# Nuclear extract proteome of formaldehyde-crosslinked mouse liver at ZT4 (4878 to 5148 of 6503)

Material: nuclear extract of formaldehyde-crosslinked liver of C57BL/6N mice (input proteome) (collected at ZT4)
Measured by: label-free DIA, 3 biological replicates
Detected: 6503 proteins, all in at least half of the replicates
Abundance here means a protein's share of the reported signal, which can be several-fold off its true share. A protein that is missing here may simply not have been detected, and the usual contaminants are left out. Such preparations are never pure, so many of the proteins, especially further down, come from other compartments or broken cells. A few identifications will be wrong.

| Rank | Gene name | Accession | Name | Amount (ppm) | Detected in |
| --- | --- | --- | --- | --- | --- |
| 4878 | Trim26 | Q99PN3 | Tripartite motif-containing protein 26 | 7.8 | 3/3 |
| 4879 | Mdc1 | Q5PSV9 | Mediator of DNA damage checkpoint protein 1 | 7.8 | 3/3 |
| 4880 | Ppp2r1b | Q7TNP2 | Serine/threonine-protein phosphatase 2A 65 kDa regulatory subunit A beta isoform | 7.8 | 3/3 |
| 4881 | Smug1 | Q6P5C5 | Single-strand selective monofunctional uracil DNA glycosylase | 7.8 | 3/3 |
| 4882 | Septin6 | Q9R1T4 | Septin-6 | 7.8 | 3/3 |
| 4883 | Inhca | Q9DBD0 | Inhibitor of carbonic anhydrase | 7.8 | 3/3 |
| 4884 | Tfe3 | Q64092 | Transcription factor E3 | 7.8 | 3/3 |
| 4885 | Nde1 | Q9CZA6 | Nuclear distribution protein nudE homolog 1 | 7.7 | 3/3 |
| 4886 | Rassf6 | Q80UQ2 | Ras association domain-containing protein 6 | 7.7 | 3/3 |
| 4887 | Gga2 | Q6P5E6 | ADP-ribosylation factor-binding protein GGA2 | 7.7 | 3/3 |
| 4888 | Adap2 | Q8R2V5 | Arf-GAP with dual PH domain-containing protein 2 | 7.7 | 3/3 |
| 4889 | Maf | P54843 | Transcription factor Maf | 7.7 | 3/3 |
| 4890 | Prkca | P20444 | Protein kinase C alpha type | 7.7 | 3/3 |
| 4891 | Trrap | Q80YV3 | Transformation/transcription domain-associated protein | 7.7 | 3/3 |
| 4892 | Cttnbp2nl | Q99LJ0 | CTTNBP2 N-terminal-like protein | 7.7 | 3/3 |
| 4893 | Igkv6-23 | A0A140T8N5 | Immunoglobulin kappa variable 6-23 | 7.7 | 3/3 |
| 4894 | Vat1 | Q62465 | Synaptic vesicle membrane protein VAT-1 homolog | 7.7 | 3/3 |
| 4895 | Mapk9 | Q9WTU6 | Mitogen-activated protein kinase 9 | 7.7 | 3/3 |
| 4896 | Rbm12b2 | Q66JV4 | RNA-binding protein 12B-B | 7.7 | 3/3 |
| 4897 | Mtmr3 | Q8K296 | Phosphatidylinositol-3,5-bisphosphate 3-phosphatase MTMR3 | 7.7 | 2/3 |
| 4898 | Trim41 | Q5NCC3 | E3 ubiquitin-protein ligase TRIM41 | 7.7 | 3/3 |
| 4899 | Epb41l1 | Q9Z2H5 | Band 4.1-like protein 1 | 7.7 | 3/3 |
| 4900 | Polr2g | P62488 | DNA-directed RNA polymerase II subunit RPB7 | 7.6 | 2/3 |
| 4901 | Zfyve21 | Q8VCM3 | Zinc finger FYVE domain-containing protein 21 | 7.6 | 3/3 |
| 4902 | Ell | O08856 | RNA polymerase II elongation factor ELL | 7.6 | 3/3 |
| 4903 | Dis3l2 | Q8CI75 | DIS3-like exonuclease 2 | 7.6 | 3/3 |
| 4904 | Arhgef2 | Q60875 | Rho guanine nucleotide exchange factor 2 | 7.6 | 3/3 |
| 4905 | Gzma | P11032 | Granzyme A | 7.6 | 3/3 |
| 4906 | Ube4b | Q9ES00 | Ubiquitin conjugation factor E4 B | 7.6 | 3/3 |
| 4907 | Med23 | Q80YQ2 | Mediator of RNA polymerase II transcription subunit 23 | 7.6 | 2/3 |
| 4908 | Irgm2 | A0A140LIF8 | Immunity-related GTPase family M protein 2 | 7.6 | 3/3 |
| 4909 | Kif3b | Q61771 | Kinesin-like protein KIF3B | 7.6 | 3/3 |
| 4910 | Mtfmt | Q9D799 | Methionyl-tRNA formyltransferase, mitochondrial | 7.6 | 3/3 |
| 4911 | Llph | Q9D945 | Protein LLP homolog | 7.6 | 3/3 |
| 4912 | Mthfd1l | Q3V3R1 | Monofunctional C1-tetrahydrofolate synthase, mitochondrial | 7.6 | 3/3 |
| 4913 | Qrich1 | Q3UA37 | Transcriptional regulator QRICH1 | 7.6 | 3/3 |
| 4914 | Fbxl15 | Q91W61 | F-box/LRR-repeat protein 15 | 7.6 | 3/3 |
| 4915 | Irf9 | Q61179 | Interferon regulatory factor 9 | 7.6 | 3/3 |
| 4916 | B4galt3 | Q91YY2 | Beta-1,4-galactosyltransferase 3 | 7.6 | 2/3 |
| 4917 | Prpf18 | Q8BM39 | Pre-mRNA-splicing factor 18 | 7.6 | 3/3 |
| 4918 | Dnlz | Q9D113 | DNL-type zinc finger protein | 7.5 | 3/3 |
| 4919 | Ubap1 | Q8BH48 | Ubiquitin-associated protein 1 | 7.5 | 3/3 |
| 4920 | Dgcr8 | Q9EQM6 | Microprocessor complex subunit DGCR8 | 7.5 | 3/3 |
| 4921 | Cand2 | Q6ZQ73 | Cullin-associated NEDD8-dissociated protein 2 | 7.5 | 2/3 |
| 4922 | Afm | O89020 | Afamin | 7.5 | 3/3 |
| 4923 | Pik3cb | Q8BTI9 | Phosphatidylinositol 4,5-bisphosphate 3-kinase catalytic subunit beta isoform | 7.5 | 3/3 |
| 4924 | Polrmt | Q8BKF1 | DNA-directed RNA polymerase, mitochondrial | 7.5 | 3/3 |
| 4925 | Ddo | Q922Z0 | D-aspartate oxidase | 7.5 | 3/3 |
| 4926 | Flt4 | P35917 | Vascular endothelial growth factor receptor 3 | 7.5 | 3/3 |
| 4927 | Ints7 | Q7TQK1 | Integrator complex subunit 7 | 7.5 | 3/3 |
| 4928 | Tbc1d8b | A3KGB4 | TBC1 domain family member 8B | 7.5 | 3/3 |
| 4929 | Ocrl | Q6NVF0 | Inositol polyphosphate 5-phosphatase OCRL | 7.5 | 3/3 |
| 4930 | Pomp | Q9CQT5 | Proteasome maturation protein | 7.5 | 3/3 |
| 4931 | Padi2 | Q08642 | Protein-arginine deiminase type-2 | 7.5 | 3/3 |
| 4932 | Tmub1 | Q9JMG3 | Transmembrane and ubiquitin-like domain-containing protein 1 | 7.5 | 3/3 |
| 4933 | Ago3 | Q8CJF9 | Protein argonaute-3 | 7.5 | 3/3 |
| 4934 | Atf1 | P81269 | Cyclic AMP-dependent transcription factor ATF-1 | 7.5 | 3/3 |
| 4935 | Acsl3 | Q9CZW4 | Fatty acid CoA ligase Acsl3 | 7.5 | 3/3 |
| 4936 | Rps6kb2 | Q9Z1M4 | Ribosomal protein S6 kinase beta-2 | 7.5 | 3/3 |
| 4937 | Erf | P70459 | ETS domain-containing transcription factor ERF | 7.5 | 3/3 |
| 4938 | Rprd1a | Q8VDS4 | Regulation of nuclear pre-mRNA domain-containing protein 1A | 7.5 | 3/3 |
| 4939 | Mark2 | Q05512 | Serine/threonine-protein kinase MARK2 | 7.5 | 3/3 |
| 4940 | Lnpk | Q7TQ95 | Endoplasmic reticulum junction formation protein lunapark | 7.5 | 3/3 |
| 4941 | Pex11g | Q6P6M5 | Peroxisomal membrane protein 11C | 7.4 | 3/3 |
| 4942 | Uba5 | Q8VE47 | Ubiquitin-like modifier-activating enzyme 5 | 7.4 | 3/3 |
| 4943 | Bola3 | Q8CEI1 | BolA-like protein 3 | 7.4 | 3/3 |
| 4944 | Snx15 | Q91WE1 | Sorting nexin-15 | 7.4 | 3/3 |
| 4945 | Shroom3 | Q9QXN0 | Protein Shroom3 | 7.4 | 3/3 |
| 4946 | Rraga | Q80X95 | Ras-related GTP-binding protein A | 7.4 | 3/3 |
| 4947 | Tbc1d24 | Q3UUG6 | TBC1 domain family member 24 | 7.4 | 3/3 |
| 4948 | Abcc4 | E9Q236 | ATP-binding cassette sub-family C member 4 | 7.4 | 3/3 |
| 4949 | Caap1 | Q8VDY9 | Caspase activity and apoptosis inhibitor 1 | 7.4 | 3/3 |
| 4950 | Capg | P24452 | Macrophage-capping protein | 7.4 | 3/3 |
| 4951 | Tfeb | Q9R210 | Transcription factor EB | 7.4 | 3/3 |
| 4952 | Fastk | Q9JIX9 | Fas-activated serine/threonine kinase | 7.4 | 3/3 |
| 4953 | Rell1 | Q8K2J7 | RELT-like protein 1 | 7.4 | 3/3 |
| 4954 | Magee1 | Q6PCZ4 | Melanoma-associated antigen E1 | 7.4 | 3/3 |
| 4955 | Bet1l | O35153 | BET1-like protein | 7.4 | 2/3 |
| 4956 | Usp6nl | Q80XC3 | USP6 N-terminal-like protein | 7.4 | 3/3 |
| 4957 | Phka1 | P18826 | Phosphorylase b kinase regulatory subunit alpha, skeletal muscle isoform | 7.4 | 3/3 |
| 4958 | Tacc2 | A0A140LHH8 | Isoform of Q9JJG0, Transforming, acidic coiled-coil containing protein 2 | 7.4 | 3/3 |
| 4959 | Rad23a | P54726 | UV excision repair protein RAD23 homolog A | 7.4 | 3/3 |
| 4960 | Mtmr12 | Q80TA6 | Myotubularin-related protein 12 | 7.4 | 3/3 |
| 4961 | Mtmr10 | Q7TPM9 | Myotubularin-related protein 10 | 7.4 | 3/3 |
| 4962 | Usp12 | Q9D9M2 | Ubiquitin carboxyl-terminal hydrolase 12 | 7.4 | 3/3 |
| 4963 | Trappc4 | Q9ES56 | Trafficking protein particle complex subunit 4 | 7.4 | 3/3 |
| 4964 | Mios | Q8VE19 | GATOR2 complex protein MIOS | 7.4 | 3/3 |
| 4965 | Rab5a | Q9CQD1 | Ras-related protein Rab-5A | 7.4 | 3/3 |
| 4966 | Galns | Q571E4 | N-acetylgalactosamine-6-sulfatase | 7.3 | 3/3 |
| 4967 | Myh13 | B1AR69 | Myosin, heavy polypeptide 13, skeletal muscle | 7.3 | 3/3 |
| 4968 | Eif4enif1 | Q9EST3 | Eukaryotic translation initiation factor 4E transporter | 7.3 | 3/3 |
| 4969 | Orm1 | Q60590 | Alpha-1-acid glycoprotein 1 | 7.3 | 3/3 |
| 4970 | Chn2 | Q3V2R3 | Isoform of Q80XD1, Chimaerin | 7.3 | 3/3 |
| 4971 | Dpysl3 | Q62188 | Dihydropyrimidinase-related protein 3 | 7.3 | 3/3 |
| 4972 | Usp33 | Q8R5K2 | Ubiquitin carboxyl-terminal hydrolase 33 | 7.3 | 3/3 |
| 4973 | Q8C3W1 | Q8C3W1 | Uncharacterized protein C1orf198 homolog | 7.3 | 3/3 |
| 4974 | Zfyve19 | Q9DAZ9 | Abscission/NoCut checkpoint regulator | 7.3 | 3/3 |
| 4975 | Mpi | Q924M7 | Mannose-6-phosphate isomerase | 7.3 | 3/3 |
| 4976 | Rtf2 | Q99K95 | Replication termination factor 2 | 7.3 | 3/3 |
| 4977 | Elmo1 | Q8BPU7 | Engulfment and cell motility protein 1 | 7.3 | 3/3 |
| 4978 | Cd84 | Q18PI6 | SLAM family member 5 | 7.3 | 2/3 |
| 4979 | Pex11b | Q9Z210 | Peroxisomal membrane protein 11B | 7.3 | 3/3 |
| 4980 | Hs2st1 | Q8R3H7 | Heparan sulfate 2-O-sulfotransferase 1 | 7.3 | 2/3 |
| 4981 | Ipo9 | Q91YE6 | Importin-9 | 7.3 | 3/3 |
| 4982 | Crtc3 | Q91X84 | CREB-regulated transcription coactivator 3 | 7.3 | 3/3 |
| 4983 | Cd2bp2 | Q9CWK3 | CD2 antigen cytoplasmic tail-binding protein 2 | 7.3 | 3/3 |
| 4984 | Pfkfb2 | P70265 | 6-phosphofructo-2-kinase/fructose-2,6-bisphosphatase 2 | 7.3 | 2/3 |
| 4985 | Ncbp2 | Q9CQ49 | Nuclear cap-binding protein subunit 2 | 7.3 | 3/3 |
| 4986 | Gkap1 | Q9JMB0 | G kinase-anchoring protein 1 | 7.3 | 3/3 |
| 4987 | Pogz | Q8BZH4 | Pogo transposable element with ZNF domain | 7.3 | 3/3 |
| 4988 | Ttc19 | Q8CC21 | Tetratricopeptide repeat protein 19, mitochondrial | 7.2 | 3/3 |
| 4989 | Dcaf1 | Q80TR8 | DDB1- and CUL4-associated factor 1 | 7.2 | 3/3 |
| 4990 | Gm55359 | A0A2I3BQS8 | Predicted gene, 55359 | 7.2 | 3/3 |
| 4991 | Maea | Q4VC33 | E3 ubiquitin-protein transferase MAEA | 7.2 | 3/3 |
| 4992 | Klf12 | O35738 | Krueppel-like factor 12 | 7.2 | 3/3 |
| 4993 | Rabgap1l | A6H6A9 | Rab GTPase-activating protein 1-like | 7.2 | 3/3 |
| 4994 | Trappc5 | Q9CQA1 | Trafficking protein particle complex subunit 5 | 7.2 | 3/3 |
| 4995 | Pfdn4 | E9Q6U4 | Isoform of Q3UWL8, Prefoldin subunit 4 | 7.2 | 3/3 |
| 4996 | Stxbp1 | O08599 | Syntaxin-binding protein 1 | 7.2 | 3/3 |
| 4997 | Epn2 | Q8CHU3 | Epsin-2 | 7.2 | 3/3 |
| 4998 | Kdm2a | P59997 | Lysine-specific demethylase 2A | 7.2 | 3/3 |
| 4999 | Gucy1a2 | F8VQK3 | guanylate cyclase | 7.2 | 3/3 |
| 5000 | Ints10 | Q8K2A7 | Integrator complex subunit 10 | 7.2 | 3/3 |
| 5001 | Psme4 | Q5SSW2 | Proteasome activator complex subunit 4 | 7.2 | 3/3 |
| 5002 | Bdh2 | Q8JZV9 | Dehydrogenase/reductase SDR family member 6 | 7.2 | 2/3 |
| 5003 | Ptprg | Q05909 | Receptor-type tyrosine-protein phosphatase gamma | 7.2 | 3/3 |
| 5004 | Dgkz | Q80UP3 | Diacylglycerol kinase zeta | 7.2 | 3/3 |
| 5005 | Napsa | O09043 | Napsin-A | 7.2 | 3/3 |
| 5006 | Rnaseh2b | Q80ZV0 | Ribonuclease H2 subunit B | 7.2 | 3/3 |
| 5007 | Mllt10 | O54826 | Protein AF-10 | 7.2 | 2/3 |
| 5008 | Lpcat3 | Q91V01 | Lysophospholipid acyltransferase 5 | 7.2 | 3/3 |
| 5009 | Ctnna2 | Q61301 | Catenin alpha-2 | 7.2 | 3/3 |
| 5010 | Ppp1r37 | Q8BKR5 | Protein phosphatase 1 regulatory subunit 37 | 7.1 | 2/3 |
| 5011 | Sumf1 | Q8R0F3 | Formylglycine-generating enzyme | 7.1 | 3/3 |
| 5012 | Npr1 | P18293 | Atrial natriuretic peptide receptor 1 | 7.1 | 3/3 |
| 5013 | Coq7 | P97478 | NADPH-dependent 3-demethoxyubiquinone 3-hydroxylase, mitochondrial | 7.1 | 3/3 |
| 5014 | Srebf1 | Q9WTN3 | Sterol regulatory element-binding protein 1 | 7.1 | 3/3 |
| 5015 | Tchh | A0A0B4J1F9 | Trichohyalin | 7.1 | 3/3 |
| 5016 | Fnbp1l | Q8K012 | Formin-binding protein 1-like | 7.1 | 3/3 |
| 5017 | S100a4 | P07091 | Protein S100-A4 | 7.1 | 3/3 |
| 5018 | Map1s | Q8C052 | Microtubule-associated protein 1S | 7.1 | 3/3 |
| 5019 | Ibtk | Q6ZPR6 | Inhibitor of Bruton tyrosine kinase | 7.1 | 3/3 |
| 5020 | Klc2 | O88448 | Kinesin light chain 2 | 7.1 | 3/3 |
| 5021 | Habp2 | Q8K0D2 | Factor VII-activating protease | 7.1 | 3/3 |
| 5022 | Gpalpp1 | Q69ZC8 | GPALPP motifs-containing protein 1 | 7.1 | 3/3 |
| 5023 | Slc27a1 | Q60714 | Long-chain fatty acid transport protein 1 | 7.1 | 3/3 |
| 5024 | Rbck1 | Q9WUB0 | RanBP-type and C3HC4-type zinc finger-containing protein 1 | 7.1 | 3/3 |
| 5025 | Mmrn2 | A6H6E2 | Multimerin-2 | 7.1 | 3/3 |
| 5026 | Opa3 | Q505D7 | Optic atrophy 3 protein homolog | 7.1 | 3/3 |
| 5027 | Bcar3 | Q9QZK2 | Breast cancer anti-estrogen resistance protein 3 homolog | 7.1 | 3/3 |
| 5028 | Tsnax | Q9QZE7 | Translin-associated protein X | 7.1 | 3/3 |
| 5029 | Ferry3 | Q91YN0 | FERRY endosomal RAB5 effector complex subunit 3 | 7.1 | 3/3 |
| 5030 | Ppil4 | Q9CXG3 | Peptidyl-prolyl cis-trans isomerase-like 4 | 7.1 | 3/3 |
| 5031 | Mcm4 | P49717 | DNA replication licensing factor MCM4 | 7.1 | 3/3 |
| 5032 | Rab3d | P35276 | Ras-related protein Rab-3D | 7.1 | 3/3 |
| 5033 | Smdt1 | Q9DB10 | Essential MCU regulator, mitochondrial | 7.1 | 3/3 |
| 5034 | Dnajc16 | Q80TN4 | DnaJ homolog subfamily C member 16 | 7.1 | 3/3 |
| 5035 | Lama5 | Q61001 | Laminin subunit alpha-5 | 7.1 | 3/3 |
| 5036 | Kctd12 | Q6WVG3 | BTB/POZ domain-containing protein KCTD12 | 7.1 | 3/3 |
| 5037 | Cnot4 | Q8BT14 | CCR4-NOT transcription complex subunit 4 | 7.1 | 3/3 |
| 5038 | Aoc3 | O70423 | Amine oxidase [copper-containing] 3 | 7 | 3/3 |
| 5039 | Dtnbp1 | Q91WZ8 | Dysbindin | 7 | 3/3 |
| 5040 | Serpina6 | Q06770 | Corticosteroid-binding globulin | 7 | 3/3 |
| 5041 | Lrrc8a | Q80WG5 | Volume-regulated anion channel subunit LRRC8A | 7 | 3/3 |
| 5042 | Znf691 | Q3TDE8 | Zinc finger protein 691 | 7 | 3/3 |
| 5043 | Tubgcp3 | P58854 | Gamma-tubulin complex component 3 | 7 | 3/3 |
| 5044 | Gmip | Q6PGG2 | GEM-interacting protein | 7 | 2/3 |
| 5045 | Uri1 | Q3TLD5 | Unconventional prefoldin RPB5 interactor | 7 | 3/3 |
| 5046 | Fbxo21 | Q8VDH1 | F-box only protein 21 | 7 | 3/3 |
| 5047 | Gucy1a1 | Q9ERL9 | Guanylate cyclase soluble subunit alpha-1 | 7 | 3/3 |
| 5048 | Ptprc | P06800 | Receptor-type tyrosine-protein phosphatase C | 7 | 3/3 |
| 5049 | Flnc | Q8VHX6 | Filamin-C | 7 | 3/3 |
| 5050 | Nop9 | Q8BMC4 | Nucleolar protein 9 | 7 | 3/3 |
| 5051 | Hltf | Q6PCN7 | Helicase-like transcription factor | 7 | 3/3 |
| 5052 | Pik3c2a | Q61194 | Phosphatidylinositol 4-phosphate 3-kinase C2 domain-containing subunit alpha | 7 | 3/3 |
| 5053 | Nck2 | O55033 | Cytoplasmic protein NCK2 | 7 | 3/3 |
| 5054 | Bicd2 | Q921C5 | Protein bicaudal D homolog 2 | 7 | 3/3 |
| 5055 | Poglut3 | G5E897 | Protein O-glucosyltransferase 3 | 7 | 3/3 |
| 5056 | Borcs8 | Q9D6Y4 | BLOC-1-related complex subunit 8 | 7 | 2/3 |
| 5057 | Zc3h7b | F8VPP8 | Zinc finger CCCH type containing 7B | 7 | 3/3 |
| 5058 | Tbx3 | P70324 | T-box transcription factor TBX3 | 7 | 3/3 |
| 5059 | Zfp384 | E9Q1A5 | Zinc finger protein 384 | 7 | 2/3 |
| 5060 | Rab4a | P56371 | Ras-related protein Rab-4A | 6.9 | 3/3 |
| 5061 | F9 | P16294 | Coagulation factor IX | 6.9 | 3/3 |
| 5062 | Aff4 | Q9ESC8 | AF4/FMR2 family member 4 | 6.9 | 3/3 |
| 5063 | Smarcd1 | Q61466 | SWI/SNF-related matrix-associated actin-dependent regulator of chromatin subfamily D member 1 | 6.9 | 3/3 |
| 5064 | Agt | P11859 | Angiotensinogen | 6.9 | 3/3 |
| 5065 | Parn | Q8VDG3 | Poly(A)-specific ribonuclease PARN | 6.9 | 3/3 |
| 5066 | Elp3 | Q9CZX0 | Elongator complex protein 3 | 6.9 | 3/3 |
| 5067 | Becn1 | O88597 | Beclin-1 | 6.9 | 3/3 |
| 5068 | Mnat1 | P51949 | CDK-activating kinase assembly factor MAT1 | 6.9 | 3/3 |
| 5069 | Gnaq | P21279 | Guanine nucleotide-binding protein G(q) subunit alpha | 6.9 | 3/3 |
| 5070 | Cinp | Q9D0V8 | Cyclin-dependent kinase 2-interacting protein | 6.9 | 3/3 |
| 5071 | Rrp1b | Q91YK2 | Ribosomal RNA processing protein 1 homolog B | 6.9 | 3/3 |
| 5072 | Onecut1 | O08755 | Hepatocyte nuclear factor 6 | 6.9 | 3/3 |
| 5073 | Ctu1 | Q99J10 | Cytoplasmic tRNA 2-thiolation protein 1 | 6.9 | 3/3 |
| 5074 | Itgb5 | O70309 | Integrin beta-5 | 6.9 | 2/3 |
| 5075 | Pusl1 | A2ADA5 | tRNA pseudouridine synthase-like 1 | 6.9 | 3/3 |
| 5076 | Ankrd44 | B2RXR6 | Serine/threonine-protein phosphatase 6 regulatory ankyrin repeat subunit B | 6.9 | 2/3 |
| 5077 | H2-Q7/H2-Q9 | P14429 | H-2 class I histocompatibility antigen, Q7 alpha chain | 6.9 | 3/3 |
| 5078 | Plxnb1 | Q8CJH3 | Plexin-B1 | 6.9 | 3/3 |
| 5079 | Mtg1 | Q8R2R6 | Mitochondrial ribosome-associated GTPase 1 | 6.9 | 3/3 |
| 5080 | Igkv1-110 | A0A0B4J1I0 | Immunoglobulin kappa variable 1-99 | 6.9 | 2/3 |
| 5081 | Gfap | P03995 | Glial fibrillary acidic protein | 6.9 | 3/3 |
| 5082 | Sh2d4b | A6X942 | SH2 domain-containing protein 4B | 6.8 | 2/3 |
| 5083 | Serpind1 | P49182 | Heparin cofactor 2 | 6.8 | 3/3 |
| 5084 | Wdr70 | Q3TWF6 | WD repeat-containing protein 70 | 6.8 | 3/3 |
| 5085 | Coq10b | Q3THF9 | Coenzyme Q-binding protein COQ10 homolog B, mitochondrial | 6.8 | 3/3 |
| 5086 | Rfx1 | P48377 | MHC class II regulatory factor RFX1 | 6.8 | 3/3 |
| 5087 | Hpse | Q6YGZ1 | Heparanase | 6.8 | 3/3 |
| 5088 | Ahnak2 | A0A7N9VR94 | AHNAK nucleoprotein 2 | 6.8 | 2/3 |
| 5089 | Mdn1 | A2ANY6 | Isoform of J3QMC5, Midasin | 6.8 | 3/3 |
| 5090 | Ndst1 | Q3UHN9 | Bifunctional heparan sulfate N-deacetylase/N-sulfotransferase 1 | 6.8 | 3/3 |
| 5091 | Scnm1 | Q8K136 | Sodium channel modifier 1 | 6.8 | 3/3 |
| 5092 | Tomm22 | Q9CPQ3 | Mitochondrial import receptor subunit TOM22 homolog | 6.8 | 3/3 |
| 5093 | Mien1 | Q9CQ86 | Migration and invasion enhancer 1 | 6.8 | 3/3 |
| 5094 | Mpp7 | Q8BVD5 | MAGUK p55 subfamily member 7 | 6.8 | 3/3 |
| 5095 | C5 | P06684 | Complement C5 | 6.8 | 3/3 |
| 5096 | Nck1 | Q99M51 | SH2/SH3 adapter protein Nck1 | 6.8 | 3/3 |
| 5097 | Bcap29 | Q61334 | B-cell receptor-associated protein 29 | 6.8 | 3/3 |
| 5098 | Nasp | Q99MD9 | Nuclear autoantigenic sperm protein | 6.8 | 3/3 |
| 5099 | Dlgap4 | B1AZP2 | Disks large-associated protein 4 | 6.8 | 3/3 |
| 5100 | Poc5 | Q9DBS8 | Centrosomal protein POC5 | 6.7 | 3/3 |
| 5101 | Bud13 | Q8R149 | BUD13 homolog | 6.7 | 3/3 |
| 5102 | Pop7 | Q9DCH2 | Ribonuclease P protein subunit p20 | 6.7 | 3/3 |
| 5103 | Foxl2 | O88470 | Forkhead box protein L2 | 6.7 | 3/3 |
| 5104 | Retreg3 | Q9CQV4 | Reticulophagy regulator 3 | 6.7 | 3/3 |
| 5105 | Dennd1a | Q8K382 | DENN domain-containing protein 1A | 6.7 | 3/3 |
| 5106 | Fgd6 | Q69ZL1 | FYVE, RhoGEF and PH domain-containing protein 6 | 6.7 | 3/3 |
| 5107 | Gle1 | Q8R322 | mRNA export factor GLE1 | 6.7 | 3/3 |
| 5108 | Nhej1 | Q3KNJ2 | Non-homologous end-joining factor 1 | 6.7 | 3/3 |
| 5109 | Pom121 | Q8K3Z9 | Nuclear envelope pore membrane protein POM 121 | 6.7 | 3/3 |
| 5110 | Rap1a | P62835 | Ras-related protein Rap-1A | 6.7 | 3/3 |
| 5111 | Fads6 | Q80UG1 | Fatty acid desaturase 6 | 6.7 | 3/3 |
| 5112 | Cdk7 | Q03147 | Cyclin-dependent kinase 7 | 6.7 | 3/3 |
| 5113 | Pgm2 | Q7TSV4 | Phosphopentomutase | 6.7 | 3/3 |
| 5114 | Rsbn1l | D3Z0K6 | Round spermatid basic protein 1-like | 6.7 | 3/3 |
| 5115 | Crispld2 | Q8BZQ2 | Cysteine-rich secretory protein LCCL domain-containing 2 | 6.7 | 2/3 |
| 5116 | Txnrd3 | Q99MD6 | Thioredoxin reductase 3 | 6.7 | 3/3 |
| 5117 | Taf1 | Q80UV9 | Transcription initiation factor TFIID subunit 1 | 6.7 | 3/3 |
| 5118 | Pcm1 | Q9R0L6 | Pericentriolar material 1 protein | 6.7 | 3/3 |
| 5119 | Akap11 | E9Q777 | A kinase (PRKA) anchor protein 11 | 6.7 | 3/3 |
| 5120 | Anapc7 | Q9WVM3 | Anaphase-promoting complex subunit 7 | 6.7 | 3/3 |
| 5121 | Bcl7a | Q9CXE2 | B-cell CLL/lymphoma 7 protein family member A | 6.7 | 3/3 |
| 5122 | Ppwd1 | Q8CEC6 | Peptidylprolyl isomerase domain and WD repeat-containing protein 1 | 6.7 | 3/3 |
| 5123 | Oxr1 | Q4KMM3 | Oxidation resistance protein 1 | 6.7 | 2/3 |
| 5124 | Specc1 | Q5SXY1 | Cytospin-B | 6.7 | 3/3 |
| 5125 | Fxn | O35943 | Frataxin, mitochondrial | 6.7 | 3/3 |
| 5126 | Arhgef5 | E9Q7D5 | Rho guanine nucleotide exchange factor 5 | 6.7 | 3/3 |
| 5127 | Cfhr1 | Q61406 | Complement factor H-related 1 | 6.7 | 3/3 |
| 5128 | Depdc7 | Q91WS7 | DEP domain-containing protein 7 | 6.7 | 3/3 |
| 5129 | Mrm2 | Q9CPY0 | rRNA methyltransferase 2, mitochondrial | 6.7 | 3/3 |
| 5130 | Stom | P54116 | Stomatin | 6.7 | 3/3 |
| 5131 | Clec11a | O88200 | C-type lectin domain family 11 member A | 6.7 | 3/3 |
| 5132 | Chmp7 | Q8R1T1 | Charged multivesicular body protein 7 | 6.7 | 3/3 |
| 5133 | Myh3 | P13541 | Myosin-3 | 6.7 | 3/3 |
| 5134 | Ptpn21 | Q62136 | Tyrosine-protein phosphatase non-receptor type 21 | 6.6 | 3/3 |
| 5135 | Ercc4 | Q9QZD4 | DNA repair endonuclease XPF | 6.6 | 3/3 |
| 5136 | Amotl2 | Q8K371 | Angiomotin-like protein 2 | 6.6 | 3/3 |
| 5137 | Arid4a | F8VPQ2 | AT-rich interactive domain-containing protein 4A | 6.6 | 3/3 |
| 5138 | Ankrd49 | Q8VE42 | Ankyrin repeat domain-containing protein 49 | 6.6 | 3/3 |
| 5139 | Mroh1 | E0CZ22 | Maestro heat-like repeat-containing protein family member 1 | 6.6 | 3/3 |
| 5140 | Enpp4 | Q8BTJ4 | Bis(5'-adenosyl)-triphosphatase enpp4 | 6.6 | 3/3 |
| 5141 | Slc25a23 | Q6GQS1 | Mitochondrial adenyl nucleotide antiporter SLC25A23 | 6.6 | 3/3 |
| 5142 | Colec12 | Q8K4Q8 | Collectin-12 | 6.6 | 3/3 |
| 5143 | Msl1 | Q6PDM1 | Male-specific lethal 1 homolog | 6.6 | 3/3 |
| 5144 | Fkbpl | O35450 | FK506-binding protein-like | 6.6 | 3/3 |
| 5145 | Bacc1 | Q9DCT6 | BPTF-associated chromatin complex component 1 | 6.6 | 3/3 |
| 5146 | Rc3h1 | Q4VGL6 | Roquin-1 | 6.6 | 2/3 |
| 5147 | Jcad | Q5DTX6 | Junctional cadherin 5-associated protein | 6.6 | 3/3 |
| 5148 | Fam107b | Q3TGF2 | Protein FAM107B | 6.6 | 3/3 |